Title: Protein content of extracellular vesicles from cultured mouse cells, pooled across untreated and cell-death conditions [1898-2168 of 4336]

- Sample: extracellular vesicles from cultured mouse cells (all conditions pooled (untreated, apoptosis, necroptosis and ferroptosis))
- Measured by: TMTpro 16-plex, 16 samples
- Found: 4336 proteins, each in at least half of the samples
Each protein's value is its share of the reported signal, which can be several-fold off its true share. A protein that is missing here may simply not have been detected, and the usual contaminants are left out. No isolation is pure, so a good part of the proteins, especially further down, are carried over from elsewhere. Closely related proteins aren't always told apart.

Eif4e (Eukaryotic translation initiation factor 4E): 100 ppm, annotated in: cytoplasm and p-body; Ubr5 (E3 ubiquitin-protein ligase UBR5): 99 ppm, annotated in: nucleus and cytoplasm; Ppp3r1 (Calcineurin subunit B type 1): 99 ppm, annotated in: cytoplasm and cytosol; Prdx4 (Peroxiredoxin-4): 99 ppm, annotated in: cytoplasm and endoplasmic reticulum; Noc4l (Nucleolar complex protein 4 homolog): 99 ppm, annotated in: nucleus and nucleolus; Pus1 (Pseudouridylate synthase 1 homolog): 99 ppm, annotated in: nucleus and cytoplasm; Anapc4 (Anaphase-promoting complex subunit 4): 99 ppm, annotated in: nucleus; Mta1 (Metastasis-associated protein MTA1): 99 ppm, annotated in: nucleus and cytoplasm; Gusb (Beta-glucuronidase): 99 ppm, annotated in: lysosome and endoplasmic reticulum; Eif2b4 (Translation initiation factor eIF2B subunit delta): 99 ppm, annotated in: cytoplasm and cytosol; Htatsf1 (17S U2 SnRNP complex component HTATSF1): 99 ppm, annotated in: nucleus and chromosome; Adcy6 (Adenylate cyclase type 6): 99 ppm, annotated in: cell membrane and cell projection; Armc6 (Armadillo repeat-containing protein 6): 99 ppm; Nudcd1 (NudC domain-containing protein 1): 99 ppm, annotated in: cytoplasm and nucleus; Ilkap (Integrin-linked kinase-associated serine/threonine phosphatase 2C): 99 ppm, annotated in: cytoplasm; Hsd17b11/Hsd17b13 (Estradiol 17-beta-dehydrogenase 11): 98 ppm, annotated in: endoplasmic reticulum and lipid droplet; Washc2 (WASH complex subunit 2): 98 ppm, annotated in: early endosome membrane and cell membrane; Alyref (THO complex subunit 4): 98 ppm, annotated in: nucleus and cytoplasm; Casp7 (Caspase-7): 98 ppm, annotated in: cytoplasm and cytosol; Anapc1 (Anaphase-promoting complex subunit 1): 98 ppm; Prkaca (cAMP-dependent protein kinase catalytic subunit alpha): 98 ppm, annotated in: cytoplasm and cell membrane; Stam2 (Signal transducing adapter molecule 2): 98 ppm, annotated in: cytoplasm and early endosome membrane; Utp18 (U3 small nucleolar RNA-associated protein 18 homolog): 98 ppm, annotated in: nucleus and nucleolus; Vps33a (Vacuolar protein sorting-associated protein 33A): 98 ppm, annotated in: cytoplasmic vesicle and late endosome membrane; Gatad2a (Transcriptional repressor p66 alpha): 98 ppm, annotated in: nucleus and chromosome; Cth (Cystathionine gamma-lyase): 98 ppm, annotated in: cytoplasm; Mtmr6 (Phosphatidylinositol-3,5-bisphosphate 3-phosphatase MTMR6): 97 ppm, annotated in: cytoplasm and endoplasmic reticulum.
Fam177a1 (Protein FAM177A1): 97 ppm; Lamtor5 (Ragulator complex protein LAMTOR5): 97 ppm, annotated in: lysosome and cytoplasm; FRRS1 (Ferric-chelate reductase 1): 97 ppm, annotated in: membrane; Txlna (Alpha-taxilin): 97 ppm; Wdr81 (WD repeat-containing protein 81): 97 ppm, annotated in: early endosome membrane and late endosome membrane; Plpp3 (Phospholipid phosphatase 3): 97 ppm, annotated in: cell membrane and basolateral cell membrane; Dennd4c (DENN domain-containing protein 4C): 97 ppm, annotated in: cytoplasmic vesicle membrane and cell membrane; Gsta4 (Glutathione S-transferase A4): 97 ppm, annotated in: cytoplasm; Hdgfl2 (Hepatoma-derived growth factor-related protein 2): 97 ppm, annotated in: cytoplasm and nucleus; Osbpl3 (Oxysterol-binding protein-related protein 3): 97 ppm, annotated in: endoplasmic reticulum and cytoplasm; Lmbrd1 (Lysosomal cobalamin transport escort protein LMBD1): 97 ppm, annotated in: endoplasmic reticulum and lysosome; Tes (Testin): 97 ppm, annotated in: cytoplasm and cell junction; Cbr1 (Carbonyl reductase [NADPH] 1): 97 ppm, annotated in: cytoplasm; Cherp (Calcium homeostasis endoplasmic reticulum protein): 97 ppm, annotated in: cytoplasm and perinuclear region; Plin3 (Perilipin-3): 97 ppm, annotated in: lipid droplet and endosome membrane; Atp13a3 (Polyamine-transporting ATPase 13A3): 97 ppm, annotated in: recycling endosome membrane and early endosome membrane; Papss1 (Bifunctional 3'-phosphoadenosine 5'-phosphosulfate synthase 1): 97 ppm; Oxct1 (Succinyl-CoA:3-ketoacid coenzyme A transferase 1, mitochondrial): 96 ppm, annotated in: mitochondrion; Serinc1 (Serine incorporator 1): 96 ppm, annotated in: endoplasmic reticulum; Chaf1b (Chromatin assembly factor 1 subunit B): 96 ppm, annotated in: nucleus and cytoplasm; H1-5 (Histone H1.5): 96 ppm, annotated in: nucleus and chromosome; Prpf38a (Pre-mRNA-splicing factor 38A): 96 ppm, annotated in: nucleus; Xdh (Xanthine dehydrogenase/oxidase): 96 ppm, annotated in: cytoplasm and peroxisome; Vps45 (Vacuolar protein sorting-associated protein 45): 96 ppm, annotated in: Golgi and endosome membrane; Map2k1 (Dual specificity mitogen-activated protein kinase kinase 1): 96 ppm, annotated in: cytoplasm and cytoskeleton; Nip7 (60S ribosome subunit biogenesis protein NIP7 homolog): 96 ppm, annotated in: nucleus and nucleolus; Stambpl1 (AMSH-like protease): 96 ppm.
Rarres2 (Retinoic acid receptor responder protein 2): 96 ppm, annotated in: secreted; Snrpg (Small nuclear ribonucleoprotein G): 96 ppm, annotated in: cytoplasm and cytosol; Hnrnpul1 (Heterogeneous nuclear ribonucleoprotein U-like protein 1): 95 ppm, annotated in: nucleus; Sec22b (Vesicle-trafficking protein SEC22b): 95 ppm, annotated in: endoplasmic reticulum and Golgi; Fam133b (Protein FAM133B): 95 ppm; Nuf2 (Kinetochore protein Nuf2): 95 ppm, annotated in: nucleus and chromosome; Gns (N-acetylglucosamine-6-sulfatase): 95 ppm, annotated in: lysosome; Gpkow (G-patch domain and KOW motifs-containing protein): 95 ppm, annotated in: nucleus; Lmbrd2 (G-protein coupled receptor-associated protein LMBRD2): 94 ppm, annotated in: cell membrane; Aldh18a1 (Delta-1-pyrroline-5-carboxylate synthase): 94 ppm, annotated in: mitochondrion; Cenpe (Centromere-associated protein E): 94 ppm, annotated in: cytoplasm and cytoskeleton; Kif3a (Kinesin-like protein KIF3A): 94 ppm, annotated in: cytoplasm and cytoskeleton; Ppp1r21 (Protein phosphatase 1 regulatory subunit 21): 94 ppm, annotated in: early endosome; Prkci (Protein kinase C iota type): 94 ppm, annotated in: cytoplasm and membrane; Pfas (Phosphoribosylformylglycinamidine synthase): 94 ppm, annotated in: cytoplasm; Wdr18 (WD repeat-containing protein 18): 94 ppm, annotated in: nucleus and nucleolus; Cdk2 (Cyclin-dependent kinase 2): 94 ppm, annotated in: cytoplasm and cytoskeleton; Ppfia1 (Ppfia1 protein): 94 ppm; Bcas2 (Pre-mRNA-splicing factor SPF27): 94 ppm, annotated in: nucleus and nucleolus; Rab11fip5 (Rab11 family-interacting protein 5): 94 ppm, annotated in: cytoplasm and recycling endosome membrane; Trappc12 (Trafficking protein particle complex subunit 12): 94 ppm, annotated in: endoplasmic reticulum and nucleus; Csrp2 (Cysteine and glycine-rich protein 2): 93 ppm, annotated in: nucleus; Colec12 (Collectin-12): 93 ppm, annotated in: membrane; Lrrc57 (Leucine-rich repeat-containing protein 57): 93 ppm, annotated in: membrane; Dcaf7 (DDB1- and CUL4-associated factor 7): 93 ppm, annotated in: cytoplasm and nucleus; Atp9a (Probable phospholipid-transporting ATPase IIA): 93 ppm, annotated in: early endosome membrane and recycling endosome membrane; Pip4k2b (Phosphatidylinositol 5-phosphate 4-kinase type-2 beta): 93 ppm, annotated in: endoplasmic reticulum and cell membrane.
Gfm1 (Elongation factor G, mitochondrial): 93 ppm, annotated in: mitochondrion; Srsf10 (Serine/arginine-rich splicing factor 10): 93 ppm, annotated in: nucleus; Tnfrsf23 (Tumor necrosis factor receptor superfamily member 23): 93 ppm, annotated in: cell membrane; Dock5 (Dedicator of cytokinesis protein 5): 92 ppm, annotated in: cytoplasm and cell membrane; Wdr35 (WD repeat-containing protein 35): 92 ppm, annotated in: cytoplasm and cytoskeleton; Tmem181a (Transmembrane protein 181A): 92 ppm; Fam234a (Protein FAM234A): 92 ppm, annotated in: membrane; Skic3 (Superkiller complex protein 3): 92 ppm, annotated in: cytoplasm and nucleus; Ppp1cc (Serine/threonine-protein phosphatase PP1-gamma catalytic subunit): 92 ppm, annotated in: cytoplasm and nucleus; Sparc (SPARC): 92 ppm, annotated in: secreted and extracellular space; Hk2 (Hexokinase-2): 92 ppm, annotated in: mitochondrion and cytoplasm; Tnpo2 (Transportin-2): 92 ppm, annotated in: cytoplasm and nucleus; Wdr37 (WD repeat-containing protein 37): 91 ppm, annotated in: cytoplasm and nucleus; Psmd4 (26S proteasome non-ATPase regulatory subunit 4): 91 ppm; Wdfy1 (WD repeat and FYVE domain-containing protein 1): 91 ppm, annotated in: early endosome; Dlat (Dihydrolipoyllysine-residue acetyltransferase component of pyruvate dehydrogenase complex, mitochondrial): 91 ppm, annotated in: mitochondrion; Thyn1 (Thymocyte nuclear protein 1): 91 ppm, found in 15 of 16, annotated in: nucleus; Trappc2l (Trafficking protein particle complex subunit 2-like protein): 91 ppm, annotated in: cytoplasm and perinuclear region; Scfd1 (Sec1 family domain-containing protein 1): 91 ppm, annotated in: cytoplasm and endoplasmic reticulum; Cdk5 (Cyclin-dependent kinase 5): 91 ppm, annotated in: nucleus and cytoplasm; Pola1 (DNA polymerase alpha catalytic subunit): 90 ppm, annotated in: nucleus and cytoplasm; Nploc4 (Nuclear protein localization protein 4 homolog): 90 ppm, annotated in: cytoplasm and cytosol; Gmfb (Glia maturation factor beta): 90 ppm; Cotl1 (Coactosin-like protein): 90 ppm, annotated in: cytoplasm and cytoskeleton; Kif21b (Kinesin-like protein KIF21B): 90 ppm, annotated in: cytoplasm and cytoskeleton; Chordc1 (Cysteine and histidine-rich domain-containing protein 1): 90 ppm; Uck2 (Uridine-cytidine kinase 2): 90 ppm.
Tbc1d8b (TBC1 domain family member 8B): 89 ppm, annotated in: cytoplasm and cytosol; Eps8l2 (Epidermal growth factor receptor kinase substrate 8-like protein 2): 89 ppm, annotated in: cytoplasm and cell projection; Arrdc1 (Arrestin domain-containing protein 1): 89 ppm, annotated in: cell membrane; Irs1 (Insulin receptor substrate 1): 89 ppm, annotated in: cytoplasm and nucleus; Atg7 (Ubiquitin-like modifier-activating enzyme ATG7): 89 ppm, annotated in: cytoplasm and preautophagosomal structure; Gypc/Cntnap2 (Glycophorin-C): 89 ppm, annotated in: cell membrane; Srpk2 (SRSF protein kinase 2): 89 ppm, annotated in: cytoplasm and nucleus; Polr2e (DNA-directed RNA polymerases I, II, and III subunit RPABC1): 89 ppm, annotated in: nucleus and nucleolus; Pih1d1 (PIH1 domain-containing protein 1): 89 ppm, annotated in: nucleus; Trip11 (Thyroid hormone receptor interactor 11): 89 ppm; Dtnb (Dystrobrevin beta): 89 ppm, annotated in: cytoplasm and postsynaptic density; Hm13 (Signal peptide peptidase): 89 ppm, annotated in: endoplasmic reticulum and membrane; Tpd52l2 (Tumor protein D54): 88 ppm; Vapb (Vesicle-associated membrane protein-associated protein B): 88 ppm, annotated in: endoplasmic reticulum; Sart3 (Spliceosome associated factor 3, U4/U6 recycling protein): 88 ppm, annotated in: nucleus and nucleoplasm; Vdac2 (Non-selective voltage-gated ion channel VDAC2): 88 ppm, annotated in: mitochondrion and membrane; Clu (Clusterin): 88 ppm, annotated in: secreted and nucleus; Son (Protein SON): 88 ppm, annotated in: nucleus; Rap1gds1 (Rap1 GTPase-GDP dissociation stimulator 1): 88 ppm, annotated in: cytoplasm and cytosol; Capg (Macrophage-capping protein): 88 ppm, annotated in: nucleus and cytoplasm; Trappc5 (Trafficking protein particle complex subunit 5): 88 ppm, annotated in: Golgi and endoplasmic reticulum; Dnajb6 (DnaJ homolog subfamily B member 6): 88 ppm, annotated in: cytoplasm and perinuclear region; Rab4a (Ras-related protein Rab-4A): 87 ppm, annotated in: membrane and cytoplasm; Spag9 (C-Jun-amino-terminal kinase-interacting protein 4): 87 ppm, annotated in: cytoplasm and perinuclear region; Ppan (Suppressor of SWI4 1 homolog): 87 ppm, annotated in: nucleus and nucleolus; Akr1e2 (1,5-anhydro-D-fructose reductase): 87 ppm, annotated in: cytoplasm; Tubg1/Tubg2 (Tubulin gamma-1 chain): 87 ppm, annotated in: cytoplasm and cytoskeleton.
Atrx (Transcriptional regulator ATRX): 87 ppm, annotated in: nucleus and chromosome; Surf6 (Surfeit locus protein 6): 87 ppm, annotated in: nucleus and nucleoplasm; Tulp3 (Tubby-related protein 3): 87 ppm, annotated in: nucleus and cell membrane; Wdr44 (WD repeat-containing protein 44): 87 ppm, annotated in: cytoplasm and cytosol; Sar1b (Small COPII coat GTPase SAR1B): 87 ppm, annotated in: endoplasmic reticulum and Golgi; Nol12 (Nucleolar protein 12): 87 ppm, annotated in: nucleus and nucleolus; Hectd1 (E3 ubiquitin-protein ligase HECTD1): 86 ppm; Arpc5l (Actin-related protein 2/3 complex subunit 5-like protein): 86 ppm, annotated in: cytoplasm and cytoskeleton; Lgals8 (Galectin-8): 86 ppm, annotated in: cytoplasmic vesicle and cytoplasm; Pus7 (Pseudouridylate synthase 7 homolog): 86 ppm, annotated in: nucleus; Tom1l2 (TOM1-like protein 2): 86 ppm; Akr1b10 (aldose reductase): 86 ppm; Ctsk (Cathepsin K): 86 ppm, annotated in: lysosome and secreted; Abca1 (Phospholipid-transporting ATPase ABCA1): 85 ppm, annotated in: cell membrane and endosome; Pfdn2 (Prefoldin subunit 2): 85 ppm, annotated in: nucleus and cytoplasm; Tfip11 (Tuftelin-interacting protein 11): 85 ppm, annotated in: cytoplasm and nucleus; Cdc42se1 (CDC42 small effector protein 1): 85 ppm, annotated in: cytoplasm and cytoskeleton; Brd4 (Bromodomain-containing protein 4): 85 ppm, annotated in: nucleus and chromosome; Anapc2 (Anaphase-promoting complex subunit 2): 85 ppm; Pycr3 (Pyrroline-5-carboxylate reductase 3): 85 ppm, annotated in: cytoplasm; Pten (Phosphatidylinositol 3,4,5-trisphosphate 3-phosphatase and dual-specificity protein phosphatase PTEN): 85 ppm, annotated in: cytoplasm and nucleus; Tgfbr1 (TGF-beta receptor type-1): 84 ppm, annotated in: cell membrane and cell junction; Tspan3 (Tetraspanin-3): 84 ppm, annotated in: membrane; Cpsf1 (Cleavage and polyadenylation specificity factor subunit 1): 84 ppm, annotated in: nucleus and nucleoplasm; Get4 (Golgi to ER traffic protein 4 homolog): 84 ppm, annotated in: cytoplasm and cytosol; Dlgap5 (Disks large-associated protein 5): 84 ppm, annotated in: nucleus and cytoplasm; Ugcg (Ceramide glucosyltransferase): 84 ppm, annotated in: Golgi.
Mib1 (E3 ubiquitin-protein ligase MIB1): 84 ppm, annotated in: cytoplasm and cytoskeleton; Ccar1 (Cell division cycle and apoptosis regulator protein 1): 84 ppm, annotated in: cytoplasm and perinuclear region; Ythdf3 (YTH domain-containing family protein 3): 84 ppm, annotated in: cytoplasm and cytosol; Ppp5c (Serine/threonine-protein phosphatase 5): 83 ppm, annotated in: nucleus and cytoplasm; Cops6 (COP9 signalosome complex subunit 6): 83 ppm, annotated in: cytoplasm and nucleus; Ppp2r5a (Serine/threonine-protein phosphatase 2A 56 kDa regulatory subunit alpha isoform): 83 ppm, annotated in: cytoplasm and nucleus; Nbr1 (Next to BRCA1 gene 1 protein): 83 ppm, annotated in: cytoplasm and cytoplasmic vesicle; Mgat2 (Alpha-1,6-mannosyl-glycoprotein 2-beta-N-acetylglucosaminyltransferase): 83 ppm, annotated in: Golgi; Neo1 (Neogenin): 83 ppm, annotated in: cell membrane; Plod1 (Procollagen-lysine,2-oxoglutarate 5-dioxygenase 1): 83 ppm, annotated in: rough endoplasmic reticulum membrane; Lrrn4cl (LRRN4 C-terminal-like protein): 83 ppm, annotated in: membrane; Aldh16a1 (Aldehyde dehydrogenase family 16 member A1): 83 ppm; Exosc6 (Exosome complex component MTR3): 83 ppm, annotated in: cytoplasm and nucleus; Galnt1 (Polypeptide N-acetylgalactosaminyltransferase 1): 83 ppm, annotated in: Golgi and secreted; Ly9 (T-lymphocyte surface antigen Ly-9): 83 ppm, annotated in: membrane and cell membrane; Aqr (RNA helicase aquarius): 83 ppm, annotated in: nucleus and nucleoplasm; Keap1 (Kelch-like ECH-associated protein 1): 83 ppm, annotated in: cytoplasm and nucleus; Pepd (Xaa-Pro dipeptidase): 83 ppm; Atxn2 (Ataxin-2): 83 ppm, annotated in: cytoplasm; Oat (Ornithine aminotransferase, mitochondrial): 82 ppm, annotated in: mitochondrion; Btf3 (Transcription factor BTF3): 82 ppm, annotated in: cytoplasm and nucleus; Prim1 (DNA primase small subunit): 82 ppm; Dync1i2 (Cytoplasmic dynein 1 intermediate chain 2): 82 ppm, annotated in: cytoplasm and cytoskeleton; Smg1 (Serine/threonine-protein kinase SMG1): 82 ppm, annotated in: nucleus and cytoplasm; Capn1 (Calpain-1 catalytic subunit): 82 ppm, annotated in: cytoplasm and cell membrane; Heg1 (Protein HEG homolog 1): 82 ppm, annotated in: cell membrane and cell junction; Rbm22 (Pre-mRNA-splicing factor RBM22): 82 ppm, annotated in: nucleus and cytoplasm.
Lrrc8a (Volume-regulated anion channel subunit LRRC8A): 82 ppm, annotated in: cell membrane and lysosome; Rpap3 (RNA polymerase II-associated protein 3): 82 ppm; Smap1 (Stromal membrane-associated protein 1): 82 ppm, annotated in: cell membrane; Stx6 (Syntaxin-6): 82 ppm, annotated in: Golgi and recycling endosome membrane; Grk2 (Beta-adrenergic receptor kinase 1): 82 ppm, annotated in: cytoplasm and cell membrane; Ophn1 (Oligophrenin-1): 82 ppm, annotated in: postsynapse and presynapse; Fcgrt (IgG receptor FcRn large subunit p51): 82 ppm, annotated in: cell membrane and endosome membrane; Dazap1 (DAZ-associated protein 1): 82 ppm, annotated in: cytoplasm and nucleus; Dclk1 (Serine/threonine-protein kinase DCLK1): 82 ppm; Vps26c (Vacuolar protein sorting-associated protein 26C): 82 ppm, annotated in: endosome; Nqo2 (Ribosyldihydronicotinamide dehydrogenase [quinone]): 82 ppm, annotated in: cytoplasm; Hsd17b12 (Very-long-chain 3-oxoacyl-CoA reductase): 81 ppm, annotated in: endoplasmic reticulum; Adcy9 (Adenylate cyclase type 9): 81 ppm, annotated in: cell membrane; Exosc4 (Exosome complex component RRP41): 81 ppm, annotated in: cytoplasm and nucleus; Ranbp2 (E3 SUMO-protein ligase RanBP2): 81 ppm, annotated in: nucleus and nuclear pore complex; Por (NADPH--cytochrome P450 reductase): 81 ppm, annotated in: endoplasmic reticulum; Atp6v1g1 (V-type proton ATPase subunit G 1): 81 ppm, annotated in: apical cell membrane; Tmem9b (Transmembrane protein 9B): 81 ppm, annotated in: lysosome and early endosome membrane; RtcA (RNA 3'-terminal phosphate cyclase): 81 ppm, annotated in: nucleus and nucleoplasm; Atp11b (Phospholipid-transporting ATPase IF): 81 ppm, annotated in: recycling endosome membrane and early endosome; Nol3 (Nucleolar protein 3): 81 ppm, annotated in: cytoplasm and mitochondrion; Trim33 (E3 ubiquitin-protein ligase TRIM33): 80 ppm, annotated in: nucleus; Trmt6 (tRNA (adenine(58)-N(1))-methyltransferase non-catalytic subunit TRM6): 80 ppm, annotated in: nucleus; Aida (Axin interactor, dorsalization-associated protein): 80 ppm; Pak1 (Serine/threonine-protein kinase PAK 1): 80 ppm, annotated in: cytoplasm and cell junction; Igbp1 (Immunoglobulin-binding protein 1): 80 ppm, annotated in: cytoplasm; Snx8 (Sorting nexin-8): 80 ppm, annotated in: early endosome membrane.
Mcmbp (Mini-chromosome maintenance complex-binding protein): 80 ppm, annotated in: nucleus; Ca9 (Carbonic anhydrase 9): 80 ppm, annotated in: nucleus and nucleolus; Eif2b5 (Translation initiation factor eIF2B subunit epsilon): 80 ppm, annotated in: cytoplasm and cytosol; Rbms2 (RNA-binding motif, single-stranded-interacting protein 2): 80 ppm, annotated in: nucleus; Cmpk1 (UMP-CMP kinase): 80 ppm, annotated in: nucleus and cytoplasm; Pdpk1 (3-phosphoinositide-dependent protein kinase 1): 80 ppm, annotated in: cytoplasm and nucleus; Cdip1 (Cell death-inducing p53-target protein 1): 79 ppm, annotated in: late endosome membrane and lysosome; Ndrg3 (Protein NDRG3): 79 ppm; Vcam1 (Vascular cell adhesion protein 1): 79 ppm, annotated in: cell membrane and secreted; Spg11 (Spatacsin): 79 ppm, annotated in: cytoplasm and cytosol; Ddx42 (ATP-dependent RNA helicase DDX42): 79 ppm, annotated in: cytoplasm and nucleus; Vps18 (Vacuolar protein sorting-associated protein 18 homolog): 79 ppm, annotated in: late endosome membrane and lysosome; Repin1 (DNA-binding protein REPIN1): 79 ppm, annotated in: nucleus and cytoplasm; Crot (Peroxisomal carnitine O-octanoyltransferase): 79 ppm, annotated in: peroxisome; Tmed9 (Transmembrane emp24 domain-containing protein 9): 79 ppm, annotated in: endoplasmic reticulum and Golgi; Gga2 (ADP-ribosylation factor-binding protein GGA2): 79 ppm, annotated in: Golgi and endosome membrane; Ppcs (Phosphopantothenate--cysteine ligase): 79 ppm; Tcaf2 (TRPM8 channel-associated factor 2): 79 ppm, annotated in: cell membrane; Ap3m1 (AP-3 complex subunit mu-1): 78 ppm, annotated in: Golgi and cytoplasmic vesicle membrane; Lancl1 (Glutathione S-transferase LANCL1): 78 ppm, annotated in: cytoplasm and cell membrane; Cstf3 (Cleavage stimulation factor subunit 3): 78 ppm, annotated in: nucleus; Wdr26 (WD repeat-containing protein 26): 78 ppm, annotated in: cytoplasm and nucleus; Lsm12 (Protein LSM12): 78 ppm, annotated in: cytoplasm; Kif15 (Kinesin-like protein KIF15): 78 ppm, annotated in: cytoplasm and cytoskeleton; RO60 (RNA-binding protein Ro60): 78 ppm, annotated in: cytoplasm; Atp6v1f (V-type proton ATPase subunit F): 78 ppm, annotated in: cytoplasmic vesicle and secretory vesicle; Rbm8a (RNA-binding protein 8A): 78 ppm, annotated in: nucleus and cytoplasm.
Rnmt (mRNA cap guanine-N(7) methyltransferase): 78 ppm, annotated in: nucleus; Gba1 (Lysosomal acid glucosylceramidase): 78 ppm, annotated in: lysosome; Ube3a (Ubiquitin-protein ligase E3A): 78 ppm, annotated in: cytoplasm and nucleus; Npdc1 (Neural proliferation differentiation and control protein 1): 78 ppm, annotated in: membrane; Wdr4 (tRNA (guanine-N(7)-)-methyltransferase non-catalytic subunit WDR4): 78 ppm, annotated in: nucleus and chromosome; Nfkb1 (Nuclear factor NF-kappa-B p105 subunit): 78 ppm, annotated in: cytoplasm and nucleus; Ipo11 (Importin-11): 78 ppm, annotated in: cytoplasm and nucleus; Ptpa (Serine/threonine-protein phosphatase 2A activator): 77 ppm, annotated in: cytoplasm and nucleus; Gprc5b (G-protein coupled receptor family C group 5 member B): 77 ppm, annotated in: cell membrane and cytoplasmic vesicle membrane; Dcun1d5 (DCN1-like protein 5): 77 ppm, annotated in: nucleus and cytoplasm; Fyn (Tyrosine-protein kinase Fyn): 77 ppm, annotated in: cytoplasm and nucleus; Fam98b (Protein FAM98B): 77 ppm, annotated in: nucleus and cytoplasm; Oard1 (ADP-ribose glycohydrolase OARD1): 77 ppm, annotated in: nucleus and nucleoplasm; Idi1 (Isopentenyl-diphosphate Delta-isomerase 1): 77 ppm, annotated in: peroxisome; Slc38a7 (Sodium-coupled neutral amino acid transporter 7): 77 ppm, annotated in: lysosome and cell projection; Ocrl (Inositol polyphosphate 5-phosphatase OCRL): 77 ppm, annotated in: cytoplasmic vesicle and phagosome membrane; Tcerg1 (Transcription elongation regulator 1): 77 ppm, annotated in: nucleus; Arl2 (ADP-ribosylation factor-like protein 2): 77 ppm, annotated in: mitochondrion and cytoplasm; Gpr108 (Protein GPR108): 77 ppm, annotated in: Golgi; Leprotl1 (Leptin receptor overlapping transcript-like 1): 77 ppm, annotated in: membrane; Rab3d (Ras-related protein Rab-3D): 77 ppm, annotated in: cell membrane; Ppm1a (Protein phosphatase 1A): 77 ppm, annotated in: nucleus and cytoplasm; Ppih (Peptidyl-prolyl cis-trans isomerase H): 77 ppm, annotated in: nucleus and cytoplasm; Rbm3 (RNA-binding protein 3): 76 ppm, annotated in: nucleus and cytoplasm; Gch1 (GTP cyclohydrolase 1): 76 ppm, annotated in: cytoplasm and nucleus; Csnk1g1 (Casein kinase I isoform gamma-1): 76 ppm, annotated in: cytoplasm; Pi4k2b (Phosphatidylinositol 4-kinase type 2-beta): 76 ppm, annotated in: cytoplasm and cytosol.
Nufip2 (FMR1-interacting protein NUFIP2): 76 ppm, annotated in: nucleus and cytoplasm.